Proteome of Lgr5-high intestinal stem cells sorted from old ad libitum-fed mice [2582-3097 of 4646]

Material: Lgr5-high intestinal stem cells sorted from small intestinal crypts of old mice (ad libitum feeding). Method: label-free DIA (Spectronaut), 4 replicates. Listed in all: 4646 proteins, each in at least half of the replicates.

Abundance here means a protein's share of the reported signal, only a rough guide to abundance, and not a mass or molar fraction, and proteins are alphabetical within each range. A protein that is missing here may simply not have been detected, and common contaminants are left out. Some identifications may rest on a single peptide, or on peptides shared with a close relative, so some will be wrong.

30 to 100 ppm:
* Abat (4-aminobutyrate aminotransferase, mitochondrial)
* Abhd12 (Lysophosphatidylserine lipase ABHD12)
* Abraxas2 (BRISC complex subunit Abraxas 2)
* Acaca (Acetyl-CoA carboxylase 1)
* Actr10 (Actin-related protein 10)
* Acyp1 (Acylphosphatase-1)
* Ada (Adenosine deaminase)
* Adprh (ADP-ribosylhydrolase ARH1)
* Afg1l (AFG1-like ATPase)
* Agmo (Alkylglycerol monooxygenase)
* Ago2 (Protein argonaute-2)
* Akap1 (A-kinase anchor protein 1, mitochondrial)
* Alcam (CD166 antigen)
* Amacr (Alpha-methylacyl-CoA racemase)
* Apob (Apolipoprotein B-100)
* Arhgef16 (Rho guanine nucleotide exchange factor 16)
* Armc8 (Armadillo repeat-containing protein 8)
* Arrb1 (Beta-arrestin-1)
* Atp6v1g1 (V-type proton ATPase subunit G 1)
* Atp6v1h (V-type proton ATPase subunit H)
* Atrx (Transcriptional regulator ATRX)
* Aup1 (Lipid droplet-regulating VLDL assembly factor AUP1)
* Baz2a (Bromodomain adjacent to zinc finger domain protein 2A)
* Bcas2 (Pre-mRNA-splicing factor SPF27)
* Bche (Cholinesterase)
* Bcs1l (Mitochondrial chaperone BCS1)
* Bnip1 (Vesicle transport protein SEC20)
* Brcc3 (Lys-63-specific deubiquitinase BRCC36)
* Brd3 (Bromodomain-containing protein 3)
* Brk1 (Protein BRICK1)
* Camsap3 (Calmodulin-regulated spectrin-associated protein 3)
* Cant1 (Soluble calcium-activated nucleotidase 1)
* Ccdc167 (Coiled-coil domain-containing protein 167)
* Ccdc25 (Coiled-coil domain-containing protein 25)
* Cck (Cholecystokinin)
* Cd44 (CD44 antigen)
* Cd81 (CD81 antigen)
* Cdc123 (Translation initiation factor eIF2 assembly protein)
* Cdc16 (Cell division cycle protein 16 homolog)
* Cdk6 (Cyclin-dependent kinase 6)
* Cdk9 (Cyclin-dependent kinase 9)
* Cfap20 (Cilia- and flagella-associated protein 20)
* Chchd7 (Coiled-coil-helix-coiled-coil-helix domain-containing protein 7)
* Chkb (Choline/ethanolamine kinase)
* Chmp2b (Charged multivesicular body protein 2b)
* Ciao2a (Cytosolic iron-sulfur assembly component 2A)
* Ciao2b (Cytosolic iron-sulfur assembly component 2B)
* Ciapin1 (Anamorsin)
* Cirbp (Cold-inducible RNA-binding protein)
* Clca4a (Calcium-activated chloride channel regulator 4A)
* Cldn2 (Claudin-2)
* Clic4 (Chloride intracellular channel protein 4)
* Cmbl (Carboxymethylenebutenolidase homolog)
* Cmtm4 (CKLF-like MARVEL transmembrane domain-containing protein 4)
* Cnot2 (CCR4-NOT transcription complex subunit 2)
* Cntnap5c (Contactin-associated protein like 5-3)
* Coa7 (Cytochrome c oxidase assembly factor 7)
* Cog7 (Conserved oligomeric Golgi complex subunit 7)
* Commd2 (COMM domain-containing protein 2)
* Coq3 (Ubiquinone biosynthesis O-methyltransferase, mitochondrial)
* Coq4 (Ubiquinone biosynthesis protein COQ4 homolog, mitochondrial)
* Coq5 (2-methoxy-6-polyprenyl-1,4-benzoquinol methylase, mitochondrial)
* Coro7 (Coronin-7)
* Cox6a1 (Cytochrome c oxidase subunit 6A1, mitochondrial)
* Cpox (Oxygen-dependent coproporphyrinogen-III oxidase, mitochondrial)
* Cr1l (Complement component receptor 1-like protein)
* Crnkl1 (Crooked neck-like protein 1)
* Cryzl1 (Quinone oxidoreductase-like protein 1)
* Csnk2b (Casein kinase II subunit beta)
* Csrp1 (Cysteine and glycine-rich protein 1)
* Cstb (Cystatin-B)
* Ctss (Cathepsin S)
* Cul2 (Cullin-2)
* Cul3 (Cullin-3)
* Cwc22 (Pre-mRNA-splicing factor CWC22 homolog)
* Cyp20a1 (Cytochrome P450 20A1)
* Cyp3a13 (Cytochrome P450 3A13)
* Cyp4f3 (Cytochrome P450 4F3)
* Cystm1 (Cysteine-rich and transmembrane domain-containing protein 1)
* Dcaf8 (DDB1- and CUL4-associated factor 8)
* Dcun1d1 (DCN1-like protein 1)
* Ddah1 (N(G),N(G)-dimethylarginine dimethylaminohydrolase 1)
* Ddc (Aromatic-L-amino-acid decarboxylase)
* Defa23 (Alpha-defensin 23)
* Dguok (Deoxyguanosine kinase, mitochondrial)
* Dhodh (Dihydroorotate dehydrogenase (quinone), mitochondrial)
* Dmac1 (Distal membrane-arm assembly complex protein 1)
* Dmap1 (DNA methyltransferase 1-associated protein 1)
* Dnm3 (Dynamin-3)
* Dock1 (Dedicator of cytokinesis protein 1)
* Dpf2 (Zinc finger protein ubi-d4)
* Drap1 (Dr1-associated corepressor)
* Dtd2 (D-aminoacyl-tRNA deacylase 2)
* Dus3l (tRNA-dihydrouridine(47) synthase [NAD(P)(+)]-like)
* Echdc2 (Enoyl-CoA hydratase domain-containing protein 2, mitochondrial)
* Eci2 (Enoyl-CoA delta isomerase 2)
* Edc3 (Enhancer of mRNA-decapping protein 3)
* Eef1e1 (Eukaryotic translation elongation factor 1 epsilon-1)
* Eif2ak2 (Interferon-induced, double-stranded RNA-activated protein kinase)
* Eif2b1 (Translation initiation factor eIF2B subunit alpha)
* Eif2b4 (Translation initiation factor eIF2B subunit delta)
* Eipr1 (EARP and GARP complex-interacting protein 1)
* Elapor1 (Endosome/lysosome-associated apoptosis and autophagy regulator 1)
* Emc10 (ER membrane protein complex subunit 10)
* Endod1 (Endonuclease domain-containing 1 protein)
* Enpp4 (Bis(5'-adenosyl)-triphosphatase enpp4)
* Eny2 (Transcription and mRNA export factor ENY2)
* Ephb3 (Ephrin type-B receptor 3)
* Erlin1 (Erlin-1)
* Exoc2 (Exocyst complex component 2)
* Exosc10 (Exosome complex component 10)
* Fadd (FAS-associated death domain protein)
* Fam120c (Constitutive coactivator of PPAR-gamma-like protein 2)
* Fam20b (Glycosaminoglycan xylosylkinase)
* Fam241b (Protein FAM241B)
* Fbxo22 (F-box only protein 22)
* Fdxr (NADPH:adrenodoxin oxidoreductase, mitochondrial)
* Fkbp11 (Peptidyl-prolyl cis-trans isomerase FKBP11)
* Fmr1 (Fragile X messenger ribonucleoprotein 1)
* Foxk1 (Forkhead box protein K1)
* Fyb1 (FYN-binding protein 1)
* Gaa (Lysosomal alpha-glucosidase)
* Galnt1 (Polypeptide N-acetylgalactosaminyltransferase 1)
* Galnt4 (Polypeptide N-acetylgalactosaminyltransferase 4)
* Gatb (Glutamyl-tRNA(Gln) amidotransferase subunit B, mitochondrial)
* Gatd1 (Glutamine amidotransferase-like class 1 domain-containing protein 1)
* Gcg (Pro-glucagon)
* Gemin5 (Gem-associated protein 5)
* Ggact (Gamma-glutamylaminecyclotransferase)
* Ggct (Gamma-glutamylcyclotransferase)
* Gnl3 (Guanine nucleotide-binding protein-like 3)
* Golph3l (Golgi phosphoprotein 3-like)
* Grn (Progranulin)
* Gsdmd (Gasdermin-D)
* Gsk3a (Glycogen synthase kinase-3 alpha)
* Gsk3b (Glycogen synthase kinase-3 beta)
* Gsn (Gelsolin)
* Gsta4 (Glutathione S-transferase A4)
* Gtf3c1 (General transcription factor 3C polypeptide 1)
* Gtf3c5 (General transcription factor 3C polypeptide 5)
* Guf1 (Translation factor Guf1, mitochondrial)
* Hagh (Hydroxyacylglutathione hydrolase, mitochondrial)
* Hectd3 (E3 ubiquitin-protein ligase HECTD3)
* Hexim1 (Protein HEXIM1)
* Hkdc1 (Hexokinase HKDC1)
* Hmgcs1 (Hydroxymethylglutaryl-CoA synthase, cytoplasmic)
* Hnrnph2 (Heterogeneous nuclear ribonucleoprotein H2)
* Hopx (Homeodomain-only protein)
* Hpca (Neuron-specific calcium-binding protein hippocalcin)
* Hpcal1 (Hippocalcin-like protein 1)
* Hpdl (4-hydroxyphenylpyruvate dioxygenase-like protein)
* Hsdl2 (Hydroxysteroid dehydrogenase-like protein 2)
* Hspa1b/Hspa1a (Heat shock 70 kDa protein 1B)
* Htatsf1 (17S U2 SnRNP complex component HTATSF1)
* Htra2 (Serine protease HTRA2, mitochondrial)
* Ifi35 (Interferon-induced 35 kDa protein homolog)
* Inpp5b (Type II inositol 1,4,5-trisphosphate 5-phosphatase)
* Inppl1 (Phosphatidylinositol 3,4,5-trisphosphate 5-phosphatase 2)
* Ipo9 (Importin-9)
* Kin (DNA/RNA-binding protein KIN17)
* Klk1 (Kallikrein-1)
* Kyat3 (Kynurenine--oxoglutarate transaminase 3)
* Lactb2 (Endoribonuclease LACTB2)
* Lage3 (EKC/KEOPS complex subunit Lage3)
* Lamtor1 (Ragulator complex protein LAMTOR1)
* Lamtor5 (Ragulator complex protein LAMTOR5)
* Lmf2 (Lipase maturation factor 2)
* Lonp2 (Lon protease homolog 2, peroxisomal)
* Lrpap1 (Alpha-2-macroglobulin receptor-associated protein)
* Lsm14b (Protein LSM14 homolog B)
* Lsm4 (U6 snRNA-associated Sm-like protein LSm4)
* Lyn (Tyrosine-protein kinase Lyn)
* Lyplal1 (Lysophospholipase-like protein 1)
* Map2k1 (Dual specificity mitogen-activated protein kinase kinase 1)
* Map4 (Microtubule-associated protein 4)
* Map7 (Ensconsin)
* Mapk9 (Mitogen-activated protein kinase 9)
* Mapre2 (Microtubule-associated protein RP/EB family member 2)
* Mark2 (Serine/threonine-protein kinase MARK2)
* Mbd3 (Methyl-CpG-binding domain protein 3)
* Mcrip1 (Mapk-regulated corepressor-interacting protein 1)
* Mettl1 (tRNA (guanine-N(7)-)-methyltransferase)
* Mia2 (Melanoma inhibitory activity protein 2)
* Mia3 (Transport and Golgi organization protein 1 homolog)
* Mical1 ([F-actin]-monooxygenase MICAL1)
* Micu1 (Calcium uptake protein 1, mitochondrial)
* Mme (Neprilysin)
* Mmgt1 (ER membrane protein complex subunit 5)
* Mocs2 (Molybdopterin synthase sulfur carrier subunit)
* Mphosph10 (U3 small nucleolar ribonucleoprotein protein MPP10)
* Mpp1 (55 kDa erythrocyte membrane protein)
* Mrpl1 (Large ribosomal subunit protein uL1m)
* Mrpl10 (Large ribosomal subunit protein uL10m)
* Mrpl30 (Large ribosomal subunit protein uL30m)
* Mrpl47 (Large ribosomal subunit protein uL29m)
* Mrpl55 (Large ribosomal subunit protein mL55)
* Mrps25 (Small ribosomal subunit protein mS25)
* Msi1 (RNA-binding protein Musashi homolog 1)
* Msto1 (Protein misato homolog 1)
* Mtch1 (Mitochondrial carrier homolog 1)
* Mtfp1 (Mitochondrial fission process protein 1)
* Mtif2 (Translation initiation factor IF-2, mitochondrial)
* Mtnd4 (NADH-ubiquinone oxidoreductase chain 4)
* Mtor (Serine/threonine-protein kinase mTOR)
* Mtres1 (Mitochondrial transcription rescue factor 1)
* Mvd (Diphosphomevalonate decarboxylase)
* Mycbp (c-Myc-binding protein)
* Nagk (N-acetyl-D-glucosamine kinase)
* Napg (Gamma-soluble NSF attachment protein)
* Nceh1 (Neutral cholesterol ester hydrolase 1)
* Ndufaf1 (Complex I intermediate-associated protein 30, mitochondrial)
* Nelfa (Negative elongation factor A)
* Nfib (Nuclear factor 1 B-type)
* Nhlrc2 (NHL repeat-containing protein 2)
* Nip7 (60S ribosome subunit biogenesis protein NIP7 homolog)
* Nle1 (Notchless protein homolog 1)
* Nmi (N-myc-interactor)
* Noc2l (Nucleolar complex protein 2 homolog)
* Nol11 (Nucleolar protein 11)
* Nol6 (Nucleolar protein 6)
* Nploc4 (Nuclear protein localization protein 4 homolog)
* Nqo2 (Ribosyldihydronicotinamide dehydrogenase [quinone])
* Nsa2 (Ribosome biogenesis protein NSA2 homolog)
* Nsdhl (Sterol-4-alpha-carboxylate 3-dehydrogenase, decarboxylating)
* Nt5c3a (Cytosolic 5'-nucleotidase 3A)
* Nt5c3b (7-methylguanosine phosphate-specific 5'-nucleotidase)
* Nubpl (Iron-sulfur cluster transfer protein NUBPL)
* Nudcd1 (NudC domain-containing protein 1)
* Nudt16 (U8 snoRNA-decapping enzyme)
* Numbl (Numb-like protein)
* Nup43 (Nucleoporin Nup43)
* Oard1 (ADP-ribose glycohydrolase OARD1)
* P01631 (Ig kappa chain V-II region 26-10)
* Paf1 (RNA polymerase II-associated factor 1 homolog)
* Pak4 (Serine/threonine-protein kinase PAK 4)
* Pam16 (Mitochondrial import inner membrane translocase subunit TIM16)
* Parp9 (Protein mono-ADP-ribosyltransferase PARP9)
* Pawr (PRKC apoptosis WT1 regulator protein)
* Pcmt1 (Protein-L-isoaspartate(D-aspartate) O-methyltransferase)
* Pfdn5 (Prefoldin subunit 5)
* Pgm2l1 (Glucose 1,6-bisphosphate synthase)
* Pipox (Peroxisomal sarcosine oxidase)
* Pkd1l1 (Polycystin-1-like protein 1)
* Pkp4 (Plakophilin-4)
* Plekha7 (Pleckstrin homology domain-containing family A member 7)
* Pm20d1 (N-fatty-acyl-amino acid synthase/hydrolase PM20D1)
* Pof1b (Protein POF1B)
* Polr2h (DNA-directed RNA polymerases I, II, and III subunit RPABC3)
* Ppil3 (Peptidyl-prolyl cis-trans isomerase-like 3)
* Ppip5k2 (Inositol hexakisphosphate and diphosphoinositol-pentakisphosphate kinase 2)
* Ppp2r5c (Serine/threonine-protein phosphatase 2A 56 kDa regulatory subunit gamma isoform)
* Ppp4r1 (Serine/threonine-protein phosphatase 4 regulatory subunit 1)
* Prc1 (Protein regulator of cytokinesis 1)
* Prim1 (DNA primase small subunit)
* Prkcd (Protein kinase C delta type)
* Prkci (Protein kinase C iota type)
* Prp4k (Serine/threonine-protein kinase PRP4 homolog)
* Prps1 (Ribose-phosphate pyrophosphokinase 1)
* Prr15l (Proline-rich protein 15-like protein)
* Prrc2a (Protein PRRC2A)
* Prxl2b (Prostamide/prostaglandin F synthase)
* Psme3ip1 (PSME3-interacting protein)
* Pter (N-acetyltaurine hydrolase)
* Ptp4a2 (Protein tyrosine phosphatase type IVA 2)
* Pygl (Glycogen phosphorylase, liver form)
* Qsox1 (Sulfhydryl oxidase 1)
* Qtrt1 (Queuine tRNA-ribosyltransferase catalytic subunit 1)
* Qtrt2 (Queuine tRNA-ribosyltransferase accessory subunit 2)
* Rab19 (Ras-related protein Rab-19)
* Rab27b (Ras-related protein Rab-27B)
* Rad50 (DNA repair protein RAD50)
* Ralb (Ras-related protein Ral-B)
* Rcn1 (Reticulocalbin-1)
* Rep15 (Rab15 effector protein)
* Rfc1 (Replication factor C subunit 1)
* Rhot2 (Mitochondrial Rho GTPase 2)
* Rnf126 (E3 ubiquitin-protein ligase RNF126)
* Rpl7l1 (Large ribosomal subunit protein uL30-like 1)
* Rraga (Ras-related GTP-binding protein A)
* Rsrc2 (Arginine/serine-rich coiled-coil protein 2)
* Rsu1 (Ras suppressor protein 1)
* Rtf1 (RNA polymerase-associated protein RTF1 homolog)
* Rtn4ip1 (NAD(P)H oxidoreductase RTN4IP1, mitochondrial)
* S100a6 (Protein S100-A6)
* Sar1a (Small COPII coat GTPase SAR1A)
* Sbno1 (Protein strawberry notch homolog 1)
* Sec14l2 (SEC14-like protein 2)
* Selenof (Selenoprotein F)
* Selenot (Thioredoxin reductase-like selenoprotein T)
* Sh3glb1 (Endophilin-B1)
* Skic8 (Superkiller complex protein 8)
* Slc12a7 (Solute carrier family 12 member 7)
* Slc25a25 (Mitochondrial adenyl nucleotide antiporter SLC25A25)
* Slc26a2 (Sulfate transporter)
* Slc39a11 (Zinc transporter ZIP11)
* Slk (STE20-like serine/threonine-protein kinase)
* Smap (Small acidic protein)
* Smndc1 (Survival of motor neuron-related-splicing factor 30)
* Snx7 (Sorting nexin-7)
* Spout1 (28S rRNA (uridine-N(3))-methyltransferase)
* Sptlc2 (Serine palmitoyltransferase 2)
* Srbd1 (S1 RNA-binding domain-containing protein 1)
* Srsf9 (Serine/arginine-rich splicing factor 9)
* Stam (Signal transducing adapter molecule 1)
* Strn (Striatin)
* Stub1 (E3 ubiquitin-protein ligase CHIP)
* Stx4 (Syntaxin-4)
* Surf1 (Surfeit locus protein 1)
* Surf6 (Surfeit locus protein 6)
* Tbcd (Tubulin-specific chaperone D)
* Terf2ip (Telomeric repeat-binding factor 2-interacting protein 1)
* Thumpd3 (tRNA (guanine(6)-N(2))-methyltransferase THUMP3)
* Timm17a (Mitochondrial import inner membrane translocase subunit Tim17-A)
* Timm22 (Mitochondrial import inner membrane translocase subunit Tim22)
* Timm8b (Mitochondrial import inner membrane translocase subunit Tim8 B)
* Tiprl (TIP41-like protein)
* Tma16 (Translation machinery-associated protein 16)
* Tmbim6 (Bax inhibitor 1)
* Tmed3 (Transmembrane emp24 domain-containing protein 3)
* Tmed5 (Transmembrane emp24 domain-containing protein 5)
* Tns3 (Tensin-3)
* Top3b (DNA topoisomerase 3-beta-1)
* Tor1aip1 (Torsin-1A-interacting protein 1)
* Tprkb (EKC/KEOPS complex subunit Tprkb)
* Trappc5 (Trafficking protein particle complex subunit 5)
* Trim14 (Tripartite motif-containing protein 14)
* Trim31 (E3 ubiquitin-protein ligase TRIM31)
* Trip12 (E3 ubiquitin-protein ligase TRIP12)
* Trmt10c (tRNA methyltransferase 10 homolog C)
* Trmt6 (tRNA (adenine(58)-N(1))-methyltransferase non-catalytic subunit TRM6)
* Tsg101 (Tumor susceptibility gene 101 protein)
* Tspan14 (Tetraspanin-14)
* Tspo (Translocator protein)
* Txlna (Alpha-taxilin)
* Txnl4a (Thioredoxin-like protein 4A)
* Uap1 (UDP-N-acetylhexosamine pyrophosphorylase)
* Uba3 (NEDD8-activating enzyme E1 catalytic subunit)
* Uba5 (Ubiquitin-like modifier-activating enzyme 5)
* Ubac2 (Ubiquitin-associated domain-containing protein 2)
* Ubr5 (E3 ubiquitin-protein ligase UBR5)
* Ubxn4 (UBX domain-containing protein 4)
* Uck2 (Uridine-cytidine kinase 2)
* Usf1/Usf2 (Upstream stimulatory factor 1)
* Ush1c (Harmonin)
* Usp19 (Ubiquitin carboxyl-terminal hydrolase 19)
* Usp47 (Ubiquitin carboxyl-terminal hydrolase 47)
* Utp4 (U3 small nucleolar RNA-associated protein 4 homolog)
* Vac14 (Protein VAC14 homolog)
* Vamp3 (Vesicle-associated membrane protein 3)
* Vbp1 (Prefoldin subunit 3)
* Vmp1 (Vacuole membrane protein 1)
* Vps33b (Vacuolar protein sorting-associated protein 33B)
* Vps45 (Vacuolar protein sorting-associated protein 45)
* Vps52 (Vacuolar protein sorting-associated protein 52 homolog)
* Vps72 (Vacuolar protein sorting-associated protein 72 homolog)
* Vrk3 (Serine/threonine-protein kinase VRK3)
* Vsig10 (V-set and immunoglobulin domain-containing protein 10)
* Vti1b (Vesicle transport through interaction with t-SNAREs homolog 1B)
* Wdr4 (tRNA (guanine-N(7)-)-methyltransferase non-catalytic subunit WDR4)
* Wdr46 (WD repeat-containing protein 46)
* Wdr55 (WD repeat-containing protein 55)
* Wipi2 (WD repeat domain phosphoinositide-interacting protein 2)
* Wiz (Protein Wiz)
* Wls (Protein wntless homolog)
* Xrcc1 (DNA repair protein XRCC1)
* Yes1 (Tyrosine-protein kinase Yes)
* Zbtb8os (Protein archease)
* Zc3h11a (Zinc finger CCCH domain-containing protein 11A)
* Znf512 (Zinc finger protein 512)
* Znf638 (Zinc finger protein 638)
* Zw10 (Centromere/kinetochore protein zw10 homolog)
* Zyx (Zyxin)
* Zzef1 (Zinc finger ZZ-type and EF-hand domain-containing protein 1)

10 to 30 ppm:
* Abhd16a (Phosphatidylserine lipase ABHD16A)
* Acsl3 (Fatty acid CoA ligase Acsl3)
* Agpat3 (1-acyl-sn-glycerol-3-phosphate acyltransferase gamma)
* Ahctf1 (Protein ELYS)
* Ano6 (Anoctamin-6)
* Arhgap18 (Rho GTPase-activating protein 18)
* Arhgef7 (Rho guanine nucleotide exchange factor 7)
* Arpc1a (Actin-related protein 2/3 complex subunit 1A)
* B3gnt3 (N-acetyllactosaminide beta-1,3-N-acetylglucosaminyltransferase 3)
* Bcl2l13 (Bcl-2-like protein 13)
* Birc6 (Dual E2 ubiquitin-conjugating enzyme/E3 ubiquitin-protein ligase BIRC6)
* Ccdc22 (Coiled-coil domain-containing protein 22)
* Ccdc51 (Mitochondrial potassium channel)
* Ccdc6 (Coiled-coil domain-containing protein 6)
* Ccdc9 (Coiled-coil domain-containing protein 9)
* Cdc26 (Anaphase-promoting complex subunit CDC26)
* Cdc40 (Pre-mRNA-processing factor 17)
* Cdkn2aipnl (CDKN2AIP N-terminal-like protein)
* Cert1 (Ceramide transfer protein)
* Chid1 (Chitinase domain-containing protein 1)
* Chp1 (Calcineurin B homologous protein 1)
* Cnp (2',3'-cyclic-nucleotide 3'-phosphodiesterase)
* Commd10 (COMM domain-containing protein 10)
* Cox16 (Cytochrome c oxidase assembly protein COX16 homolog, mitochondrial)
* Cpsf2 (Cleavage and polyadenylation specificity factor subunit 2)
* Crkl (Crk-like protein)
* Ctc1 (CST complex subunit CTC1)
* Cul5 (Cullin-5)
* Cyp4v2 (Cytochrome P450 4V2)
* Dcaf7 (DDB1- and CUL4-associated factor 7)
* Ddx50 (ATP-dependent RNA helicase DDX50)
* Dhrs11 (Dehydrogenase/reductase SDR family member 11)
* Dhx32 (Putative pre-mRNA-splicing factor ATP-dependent RNA helicase DHX32)
* Dido1 (Death-inducer obliterator 1)
* Dock7 (Dedicator of cytokinesis protein 7)
* Ect2 (Protein ECT2)
* Eea1 (Early endosome antigen 1)
* Eed (Polycomb protein EED)
* Elovl7 (Very long chain fatty acid elongase 7)
* Elp2 (Elongator complex protein 2)
* Exog (Nuclease EXOG, mitochondrial)
* Fundc2 (FUN14 domain-containing protein 2)
* Gabpa (GA-binding protein alpha chain)
* Gan (Gigaxonin)
* Gfm2 (Ribosome-releasing factor 2, mitochondrial)
* Git1 (ARF GTPase-activating protein GIT1)
* Gnaq (Guanine nucleotide-binding protein G(q) subunit alpha)
* Grk2 (Beta-adrenergic receptor kinase 1)
* Hax1 (HCLS1-associated protein X-1)
* Hccs (Holocytochrome c-type synthase)
* Hook1 (Protein Hook homolog 1)
* Hs1bp3 (HCLS1-binding protein 3)
* Iap (Intestinal-type alkaline phosphatase)
* Igkv6-17 (Immunoglobulin kappa chain variable 6-17)
* Ints3 (Integrator complex subunit 3)
* Ints9 (Integrator complex subunit 9)
* Kdm2a (Lysine-specific demethylase 2A)
* Kgd4 (Alpha-ketoglutarate dehydrogenase component 4)
* Kifc1 (Kinesin-like protein KIFC1)
* Larp7 (La-related protein 7)
* Marchf5 (E3 ubiquitin-protein ligase MARCHF5)
* Mcee (Methylmalonyl-CoA epimerase, mitochondrial)
* Mep1b (Meprin A subunit beta)
* Mlst8 (Target of rapamycin complex subunit LST8)
* Mocs1 (Molybdenum cofactor biosynthesis protein 1)
* Mrpl32 (Large ribosomal subunit protein bL32m)
* Mrpl34 (Large ribosomal subunit protein bL34m)
* Mrpl53 (Large ribosomal subunit protein mL53)
* Mrps10 (Small ribosomal subunit protein uS10m)
* Nanp (N-acylneuraminate-9-phosphatase)
* Ncaph (Condensin complex subunit 2)
* Ndrg2 (Protein NDRG2)
* Nedd4l (E3 ubiquitin-protein ligase NEDD4-like)
* Nmnat3 (Nicotinamide/nicotinic acid mononucleotide adenylyltransferase 3)
* Nop9 (Nucleolar protein 9)
* Nrf1 (Nuclear respiratory factor 1)
* Pals2 (Protein PALS2)
* Parp2 (Poly [ADP-ribose] polymerase 2)
* Pbrm1 (Protein polybromo-1)
* Pcyox1l (Prenylcysteine oxidase 1-like)
* Pdcl3 (Phosducin-like protein 3)
* Pdia2 (Protein disulfide-isomerase A2)
* Piezo2 (Piezo-type mechanosensitive ion channel component 2)
* Pigb (GPI alpha-1,2-mannosyltransferase 3)
* Pigu (GPI-anchor transamidase component PIGU)
* Pik3r1 (Phosphatidylinositol 3-kinase regulatory subunit alpha)
* Pkn1 (Serine/threonine-protein kinase N1)
* Plch1 (1-phosphatidylinositol 4,5-bisphosphate phosphodiesterase eta-1)
* Pnkp (Bifunctional polynucleotide phosphatase/kinase)
* Pofut1 (GDP-fucose protein O-fucosyltransferase 1)
* Pole3 (DNA polymerase epsilon subunit 3)
* Polr2i (DNA-directed RNA polymerase II subunit RPB9)
* Ppic (Peptidyl-prolyl cis-trans isomerase C)
* Ppil4 (Peptidyl-prolyl cis-trans isomerase-like 4)
* Ppp1r10 (Serine/threonine-protein phosphatase 1 regulatory subunit 10)
* Ppp1r9b (Neurabin-2)
* Ppp2r5e (Serine/threonine-protein phosphatase 2A 56 kDa regulatory subunit epsilon isoform)
* Ptpmt1 (Phosphatidylglycerophosphatase and protein-tyrosine phosphatase 1)
* Ptprz1 (Receptor-type tyrosine-protein phosphatase zeta)
* Pwp2 (Periodic tryptophan protein 2 homolog)
* Rab4b (Ras-related protein Rab-4B)
* Rab5b (Ras-related protein Rab-5B)
* Ranbp9 (Ran-binding protein 9)
* Rbbp5 (Retinoblastoma-binding protein 5)
* Rbm4 (RNA-binding protein 4)
* Rnf40 (E3 ubiquitin-protein ligase BRE1B)
* Rp2 (Protein XRP2)
* Rrp1b (Ribosomal RNA processing protein 1 homolog B)
* Rrp7a (Ribosomal RNA-processing protein 7 homolog A)
* Sdr39u1 (Epimerase family protein SDR39U1)
* Sec24a (Protein transport protein Sec24A)
* Sh3bgrl2 (SH3 domain-binding glutamic acid-rich-like protein 2)
* Slc1a4 (Neutral amino acid transporter A)
* Slc35a3 (UDP-N-acetylglucosamine transporter)
* Slc7a8 (Large neutral amino acids transporter small subunit 2)
* Smoc2 (SPARC-related modular calcium-binding protein 2)
* Smyd5 (Protein-lysine N-trimethyltransferase SMYD5)
* Snap29 (Synaptosomal-associated protein 29)
* Spryd4 (SPRY domain-containing protein 4)
* Strn4 (Striatin-4)
* Stx17 (Syntaxin-17)
* Stxbp2 (Syntaxin-binding protein 2)
* Taf10 (Transcription initiation factor TFIID subunit 10)
* Tmem256 (Transmembrane protein 256)
* Tmem43 (Transmembrane protein 43)
* Tmem87a (Transmembrane protein 87A)
* Tmx3 (Protein disulfide-isomerase TMX3)
* Tradd (Tumor necrosis factor receptor type 1-associated DEATH domain protein)
* Trappc1 (Trafficking protein particle complex subunit 1)
* Trappc4 (Trafficking protein particle complex subunit 4)
* Trir (Telomerase RNA component interacting RNase)
* Ube3a (Ubiquitin-protein ligase E3A)
* Uqcc4 (Ubiquinol-cytochrome c reductase complex assembly factor 4)
* Uros (Uroporphyrinogen-III synthase)
* Utp14a (U3 small nucleolar RNA-associated protein 14 homolog A)
* Vamp7 (Vesicle-associated membrane protein 7)
* Vps51 (Vacuolar protein sorting-associated protein 51 homolog)
* Wdhd1 (WD repeat and HMG-box DNA-binding protein 1)
* Wdr82 (WD repeat-containing protein 82)
* Yipf5 (Protein YIPF5)
* Ythdf1 (YTH domain-containing family protein 1)
* Zbtb7a (Zinc finger and BTB domain-containing protein 7A)
* Zpr1 (Zinc finger protein ZPR1)